CDK6 (Cyclin dependent kinase 6) in Bos taurus [E1BC36]

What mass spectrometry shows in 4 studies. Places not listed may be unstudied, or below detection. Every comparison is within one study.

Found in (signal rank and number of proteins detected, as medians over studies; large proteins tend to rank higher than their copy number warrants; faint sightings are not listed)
- submandibular gland: rank 1400 of 3100 (1 study)
- anterior pituitary: rank 2400 of 3800 (1 study)
- testis: rank 2700 of 4400 (1 study)
- myoblasts: rank 3300 of 4800 (1 study)